Mus musculus Fam177a1 (Protein FAM177A1)

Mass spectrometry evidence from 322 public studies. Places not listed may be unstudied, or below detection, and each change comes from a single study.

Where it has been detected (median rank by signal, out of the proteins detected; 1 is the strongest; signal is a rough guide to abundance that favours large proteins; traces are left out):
  full-grown oocytes	no. 640 of 3200 (2 studies, 570 to 700)
  pancreatic cancer cells	no. 1100 of 7100 (1 study)
  gonadal white adipocytes	no. 1200 of 7600 (1 study)
  spinal cord macrophages	no. 1300 of 8400 (1 study)
  ventral tegmental area	no. 950 of 3200 (1 study)
  1-cell embryo	no. 890 of 2500 (1 study)
  colon epithelium (Mus musculus with Citrobacter rodentium)	no. 1400 of 6300 (1 study)
  spinal cord	no. 1100 of 3400 (4 studies, 650 to 1800)
  Hoxb8-derived macrophages	no. 1300 of 5100 (2 studies, 1100 to 1600)
  mast cells	no. 1600 of 6600 (1 study)
  corpus callosum	no. 1400 of 5100 (2 studies, 570 to 2200)
  intestinal epithelial cells	no. 1600 of 7300 (1 study)
  round spermatids	no. 1600 of 6100 (2 studies, 1000 to 2100)
  2-cell embryo	no. 960 of 2200 (1 study)
  forebrain	no. 1800 of 7600 (1 study)
  nucleus accumbens	no. 1600 of 5400 (1 study)
  sciatic nerve	no. 1800 of 6400 (5 studies, 1100 to 2400)
  GT1-7 cells	no. 1400 of 3700 (1 study)
  hepatoma cells	no. 2100 of 8600 (1 study)
  astrocytes	no. 2000 of 6800 (2 studies, 1100 to 2800)
  small cell lung cancer cells	no. 1800 of 5700 (1 study)
  cortex	no. 1800 of 5400 (2 studies, 1300 to 2300)
  MutuDC cells	no. 2000 of 6400 (1 study)
  thalamus	no. 2300 of 8800 (1 study)
  colon epithelial cells	no. 1900 of 5800 (4 studies, 1300 to 3900)
  lung adenocarcinoma cells	no. 1900 of 5500 (1 study)
  MII oocytes	no. 1800 of 5200 (3 studies, 1100 to 2700)
  4-cell embryo	no. 1600 of 3600 (2 studies, 1000 to 2100)
  macrophages	no. 1900 of 5500 (2 studies, 1400 to 2500)
  C2C12 myotubes	no. 1600 of 3800 (3 studies, 1300 to 2000)
  neural retina	no. 2100 of 6200 (2 studies, 2100 to 2200)
  natural killer cells	no. 1800 of 4600 (2 studies, 1200 to 2400)
  MIN6 cells	no. 2500 of 8300 (1 study)
  mini-oocytes	no. 2100 of 6000 (1 study)
  bone marrow-derived dendritic cells	no. 1600 of 3200 (1 study)
  olfactory bulb	no. 1500 of 2800 (1 study)
  KP-1 cells	no. 1700 of 3600 (1 study)
  CLU177 cells	no. 1800 of 4100 (1 study)
  intestine	no. 2500 of 7800 (2 studies, 1800 to 3100)
  lung	no. 2200 of 6300 (13 studies, middle half 1600 to 3200)
  renal proximal tubule cells	no. 1300 of 2000 (1 study)
  cerebellum	no. 2200 of 6000 (5 studies, 1500 to 4500)
  γδT17 cells	no. 2200 of 6100 (1 study)
  hippocampus	no. 2000 of 5000 (26 studies, middle half 1800 to 2400)
  cerebral cortex	no. 2400 of 6500 (10 studies, middle half 1800 to 3500)
  bone marrow-derived macrophages	no. 2300 of 6200 (7 studies, 1700 to 5200)
  striatum	no. 2100 of 5100 (7 studies, 1200 to 3700)
  C2C12 cells	no. 2400 of 6100 (2 studies, 1900 to 2800)
  hypothalamus	no. 2400 of 6300 (5 studies, 1100 to 3200)
  colon	no. 2900 of 8800 (3 studies, 2800 to 3600)
  primary neurons	no. 3000 of 9200 (1 study)
  hippocampal neurons	no. 2600 of 7300 (2 studies, 2000 to 3300)
  oocytes	no. 1900 of 3600 (2 studies, 1400 to 2300)
  bEnd.3 cells	no. 2300 of 5300 (2 studies, 1900 to 2600)
  peripheral nerve	no. 1700 of 2900 (1 study)
  embryonic fibroblasts	no. 2600 of 6400 (19 studies, middle half 2300 to 3000)
  brain	no. 2400 of 5600 (33 studies, middle half 1800 to 2600)
  podocytes	no. 2800 of 7400 (1 study)
  immortalized bone marrow-derived macrophages	no. 1900 of 3200 (2 studies, 1800 to 2000)
  blastocyst	no. 2200 of 4400 (3 studies, 2100 to 3200)
  adipose tissue	no. 2700 of 6500 (1 study)
  retina	no. 2400 of 4800 (5 studies, 1900 to 2600)
  pancreatic cancer organoids	no. 2500 of 5100 (1 study)
  microglia	no. 2900 of 7200 (4 studies, 1400 to 4200)
  CD8+ T cells	no. 2900 of 6900 (9 studies, middle half 2300 to 3600)
  pancreatic islets	no. 3200 of 8400 (3 studies, 2800 to 4200)
  glomeruli	no. 3500 of 9700 (1 study)
  BV-2 cells	no. 3000 of 7100 (2 studies, 1900 to 4100)
  dorsal root ganglion	no. 3200 of 7900 (3 studies, 1300 to 3500)
  circle of Willis	no. 2300 of 4000 (1 study)
  8-cell embryo	no. 2300 of 3900 (2 studies, 1500 to 3100)
  frontal cortex	no. 2400 of 4200 (1 study)
  brain endothelial cells	no. 2700 of 5500 (3 studies, 1800 to 3500)
  skeletal muscle	no. 3200 of 7500 (2 studies, 2700 to 3700)
  RAW264.7 cells	no. 2500 of 4500 (2 studies, 1100 to 3900)
  prefrontal cortex	no. 2900 of 6200 (3 studies, 2700 to 3400)
  NIH-3T3 cells	no. 3100 of 6800 (2 studies, 2700 to 3500)
  calvarial osteoblasts	no. 2700 of 4800 (1 study)
  brown adipose tissue	no. 3000 of 6000 (5 studies, 1800 to 4200)
  KPK cells	no. 2300 of 3700 (1 study)
  muscle stem cells	no. 3200 of 6900 (1 study)
  dentate gyrus	no. 2700 of 4700 (1 study)
  proximal colon	no. 3000 of 5900 (1 study)
  kidney glomerulus	no. 3700 of 8800 (1 study)
  cortical neurons	no. 3000 of 6000 (5 studies, 930 to 3200)
  liver sinusoidal endothelial cells	no. 3200 of 6500 (1 study)
  paw skin	no. 3300 of 6900 (2 studies, 2300 to 4200)
  E0771 cells	no. 3100 of 6000 (1 study)
  midbrain	no. 2800 of 5100 (1 study)
  embryo head	no. 3400 of 7400 (1 study)
  pericytes	no. 2800 of 5000 (1 study)
  Hepa 1-6 cells	no. 3500 of 7800 (1 study)
  epididymal white adipose tissue	no. 3100 of 6200 (3 studies, 2900 to 3200)
  neural progenitor cells	no. 3200 of 6300 (1 study)
  testis	no. 3700 of 8400 (3 studies, 2300 to 6400)
  cytotoxic T cells	no. 3300 of 6600 (5 studies, 2000 to 3500)
  peritoneal macrophages	no. 3400 of 6800 (1 study)
  immortalized macrophages	no. 2900 of 4900 (1 study)
  embryonic stem cells	no. 3000 of 5300 (5 studies, 2000 to 4800)
  intestinal crypts	no. 2600 of 4100 (1 study)
  glomerulus	no. 3600 of 7400 (2 studies, 3300 to 3800)
  alveolar macrophages	no. 2600 of 4000 (1 study)
  IMG microglial cells	no. 3700 of 7700 (2 studies, 2000 to 5300)
  Th2 cells	no. 3600 of 7200 (1 study)
  primary myoblasts	no. 3000 of 5000 (2 studies, 2800 to 3200)
  fibroblasts	no. 3800 of 7900 (1 study)
  subcutaneous white adipose tissue	no. 3400 of 6100 (3 studies, 2700 to 4200)
  visceral adipose tissue	no. 4000 of 8700 (1 study)
  distal colon	no. 3400 of 6000 (1 study)
  splenic red pulp macrophages	no. 3500 of 6400 (1 study)
  skin fibroblasts	no. 3200 of 5400 (1 study)
  subcutaneous adipose tissue	no. 4200 of 8700 (1 study)
  cortical neurons (Mus musculus with West Nile virus)	no. 3100 of 4800 (1 study)
  spleen	no. 4100 of 8100 (5 studies, 3600 to 4500)
  iKras PDAC cells	no. 3200 of 5100 (1 study)
  Neuro-2a cells	no. 3900 of 7200 (2 studies, 3500 to 4200)
  CD4+ T cells	no. 3700 of 6600 (4 studies, 3700 to 3900)
  spinal cord neural stem cells	no. 3400 of 5400 (1 study)
  heart	no. 3200 of 4800 (5 studies, 360 to 4000)
  gonadal adipose tissue	no. 3800 of 6400 (1 study)
  ileum	no. 3700 of 6100 (1 study)
  stomach	no. 4300 of 8000 (2 studies)
  T cells	no. 4000 of 6800 (2 studies, 3900 to 4200)
  mIMCD3 cells	no. 3600 of 5400 (1 study)
  hepatocytes	no. 4200 of 7100 (2 studies, 3100 to 5300)
  B16 cells	no. 3700 of 5600 (1 study)
  ML-1 cells	no. 4200 of 7000 (1 study)
  kidney	no. 4200 of 6800 (5 studies, 3200 to 5900)
  spermatocytes	no. 4300 of 7000 (1 study)
  bone marrow inflammatory monocytes	no. 4300 of 6700 (1 study)
  B16-F10 cells	no. 4500 of 7400 (1 study)
  spermatogonia	no. 4600 of 7300 (1 study)
  lung fibroblasts	no. 4600 of 7100 (1 study)
  cultured microglia	no. 4700 of 7000 (1 study)
  spinal cord stem cell cultures	no. 5100 of 7700 (1 study)
  large intestine	no. 5000 of 7300 (1 study)
  pancreas	no. 5500 of 7900 (1 study)

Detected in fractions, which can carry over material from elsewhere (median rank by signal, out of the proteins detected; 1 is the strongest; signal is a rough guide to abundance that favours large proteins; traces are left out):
  lung, extracellular vesicles	no. 380 of 2600 (1 study)
  brain and spinal cord, myelin	no. 550 of 4400 (1 study)
  small intestinal epithelial cells, membranes	no. 710 of 6400 (1 study)
  brain, myelin	no. 430 of 1600 (1 study)
  tail tendon, soluble fraction	no. 590 of 2600 (1 study)
  striatum, synaptosomes	no. 1100 of 7800 (1 study)
  brain, extracellular vesicles	no. 900 of 3700 (1 study)
  hippocampus, synaptosomes	no. 1700 of 8100 (1 study)
  gonadal white adipocytes, culture medium	no. 1700 of 6900 (1 study)
  bone marrow, membranes	no. 1900 of 8500 (1 study)
  cerebral cortex, synaptosomes	no. 1900 of 8100 (1 study)

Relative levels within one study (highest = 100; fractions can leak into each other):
  brain 100, kidney 29, liver 23
  lung 100, spleen 5
  MII oocytes 100, late 1-cell embryo 76, 4-cell embryo 72, late 2-cell embryo 70, down to morula 31
  brain 100, kidney 27, liver 15
  dorsal spinal cord 100, sciatic nerve 66, dorsal root ganglion 28, paw skin 17
  fractions of 4T1 cells: blebbisomes 100, motile vesicles 84, small extracellular vesicles 61, 2800 g pellet 58, down to large extracellular vesicles 35

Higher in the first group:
  activated vs naive, in primary B cells from mouse lymph nodes: 1.7× (n=3)
  anti-CD40 (40 h) vs naive, in B cells purified from lymph nodes of adult C57BL/6 mice: 1.9× (n=3)
  anti-CD40 + IL-4 (40 h) vs naive, in B cells purified from lymph nodes of adult C57BL/6 mice: 1.9× (n=3)
  anti-IgM (40 h) vs naive, in B cells purified from lymph nodes of adult C57BL/6 mice: 3.8× (n=3)
  anti-IgM + anti-CD40 (40 h) vs naive, in B cells purified from lymph nodes of adult C57BL/6 mice: 3× (n=3); this study has 2 more such comparisons
  diet-induced obesity (high-fat diet) vs normal chow control, in brown adipose tissue of adult male C57BL/6J mice: 1.6× (n=6)
  wild-type C. rodentium-attached cells (6 dpi) vs uninfected, in EpCAM+ colonic epithelial cells sorted from distal colon of C57BL/6 mice: 1.7× (n=3)
  CRM12 C. rodentium-attached cells (6 dpi) vs uninfected, in EpCAM+ colonic epithelial cells sorted from distal colon of C57BL/6 mice: 1.6× (n=3)
  CYLD-deficient vs wild-type, day 3 of reprogramming, in mouse embryonic fibroblasts and early iPSC colonies during reprogramming with Yamanaka factors: 1.7× (n=3)
  Nrf2 knockout vs wild type, in hippocampus of mice: 1.9× (n=6)
  high-fat diet-induced obesity vs chow-fed control, in inguinal white adipose tissue of adult male C57BL/6J mice: 2.3× (n=5)
  ischemia-reperfusion injury vs sham, both on control diet, in kidney of male mice: 1.8× (n=3)
  ischemia-reperfusion injury vs sham, both on methionine-deprived diet, in kidney of male mice: 1.6× (n=3)
  Slc33a1 knockout with empty vector vs Slc33a1 cDNA add-back, in Slc33a1 knockout KPK mouse lung cancer cells: 1.4× (n=3)
  hepatocyte Tsc1 knockout with RagA GTP vs wild type, in livers of adult female mice after 24 h fasting: 1.3× (n=4)
  hepatocyte-specific Atg7 knockout vs control, in cytoplasmic fraction of livers from 3-month-old C57BL/6 mice: 5.4×
  Neisseria OMVs (50 µg/mL, 24 h) vs PBS, in mouse macrophages in culture: 1.5× (n=3)
  IgE and IL-4 vs untreated, in cultured primary mouse mast cells: 1.6× (n=4)
  CpG vs mock, in MutuDC dendritic cell line from mouse: 2.4× (n=3)
  postnatal day 5 vs day 2, in oocytes isolated from mouse ovaries: 1.6× (n=6)
  cerulein-induced acute pancreatitis vs sham, in pancreas of mice: 1.7× (n=6)
  beta-cell Vps41 knockout vs floxed control, in pancreatic islets of female mice: 1.7× (n=3)
  RANKL vs no RANKL, both with M-CSF and arginine, in preosteoclasts derived from mouse bone marrow cells cultured with M-CSF: quantified only in RANKL + Arg (n=4)
  LPS (24 h) vs untreated, in mouse RAW 264.7 macrophage cells: 2.7× (n=3)
  dietary restriction vs ad libitum feeding, in small intestinal crypts of young mice: 6.2× (n=4)
  high-fat diet vs control diet, in subcutaneous white adipose tissue of adult male C57BL/6 mice: 1.6× (n=6)
  high-fat diet vs control diet, in visceral white adipose tissue of adult male C57BL/6 mice: 1.9× (n=6)

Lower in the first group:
  8-cell embryo vs 4-cell embryo, in mouse oocytes and preimplantation embryos: 1.7× (n=3)
  trametinib plus nintedanib (3 days) vs untreated, in secreted proteins in concentrated culture supernatant of mouse 9091 pancreatic cancer cells: quantified only in 9091 control (n=3)
  trametinib plus nintedanib (7 days) vs untreated, in secreted proteins in concentrated culture supernatant of mouse 9091 pancreatic cancer cells: quantified only in 9091 control (n=3)
  blastocyst vs full-grown oocyte, in blastocysts from C57BL/6J female x PWK/PhJ male mice, cultured in vitro from 8-cell embryos vs full-grown oocytes of C57BL/6J female mice: 2.4× (n=2)
  Fa2h knockout vs wild type, at 13 months of age, in myelin purified from brains of mice: 1.9× (n=3)
  sorafenib vs DMSO, in C2C12 mouse myotubes: 1.9× (n=3)
  lysolecithin lesion at 7 dpi vs no injection, in corpus callosum of mice: 1.6× (n=4)
  lysolecithin lesion at 14 dpi vs no injection, in corpus callosum of mice: 1.6× (n=5)
  Beng50 vs untreated, wild-type cells, in cultured mouse cells with wild-type ZNG1: 2.2× (n=4)
  Clpp knockout vs control, both with non-targeting siRNA, in immortalized mouse embryonic fibroblasts: quantified only in control (n=3)
  120 h vs 0 h, in mouse embryonic stem cell-derived gastruloids: quantified only in 0 h (n=3)
  96 h vs 0 h, in mouse embryonic stem cell-derived gastruloids: quantified only in 0 h (n=3)
  Foxn1 overexpression vs GFP control, both in normoxia, in cultured mouse keratinocytes co-cultured with dermal fibroblasts: 1.7×
  Foxn1 overexpression vs GFP control, both in hypoxia, in cultured mouse keratinocytes co-cultured with dermal fibroblasts: 1.7×
  Slc6a6 (TauT) knockout vs wild type, in Lin-negative leukemia stem cells sorted from spleens of leukemic mice: 1.7× (n=5)
  4F mini-oocytes (day 21) vs in vivo fully grown oocytes, in oocyte-like cells (mini-oocytes) induced in culture from mouse embryonic stem cells vs fully grown oocytes collected from ovaries of mice: 7.7× (n=3)
  8F mini-oocytes (day 21) vs in vivo fully grown oocytes, in oocyte-like cells (mini-oocytes) induced in culture from mouse embryonic stem cells vs fully grown oocytes collected from ovaries of mice: 6.3× (n=3)
  hypoxia vs normoxia, wild type, in murine T cells: 1.5× (n=4)
  NHWD870 (4 mg/kg, 3 weeks) vs untreated, in testis of six-week-old male C57 mice: 1.4× (n=3)

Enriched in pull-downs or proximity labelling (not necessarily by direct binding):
  TGOLN BioID pull-down vs luciferase BioID control, in BioID streptavidin pull-downs from cultured mouse cortical neurons: 3× (n=3)

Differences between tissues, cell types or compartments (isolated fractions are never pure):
  MoVes vs small EVs, in extracellular vesicles from mouse 4T1 breast cancer cells: 1.5× higher (n=3)
  MoVes vs large EVs, in extracellular vesicles from mouse 4T1 breast cancer cells: 2.1× higher (n=3)
  brain capillary fraction vs whole brain lysate, in Mus musculus: 2.1× lower (n=4)
  isolated brain endothelial cells vs full brain tissue, in Mus musculus: 3.7× lower (n=4)
  distal vs proximal colon epithelium, in Mus musculus: quantified only in proximal colon (n=4)
  dorsal spinal cord vs dorsal root ganglia, in Mus musculus: 3.5× higher (n=6)
  kidney vs brain, in Mus musculus: 3.5× lower (n=2)
  kidney vs brain, in Mus musculus: 3.8× lower (n=2)
  liver vs brain, in Mus musculus: 4.3× lower (n=2)
  liver vs brain, in Mus musculus: 6.7× lower (n=2)
  lung vs kidney, in Mus musculus: quantified only in lung (n=3)

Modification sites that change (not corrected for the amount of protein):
  S29 phosphorylation (Q8BR63): high KCl (56 mM, 5 min) vs low KCl (5.6 mM, 5 min), in cultured hippocampal neurons from mouse embryos (DIV21): 2.1× higher (n=4)
  S65 phosphorylation (Q8BR63): chronic insulin vs untreated, both insulin-stimulated, in mouse 3T3-L1 adipocytes differentiated in culture: 1.7× higher (n=4)
  T66 phosphorylation (Q8BR63): chronic insulin vs untreated, both insulin-stimulated, in mouse 3T3-L1 adipocytes differentiated in culture: 1.8× higher (n=4)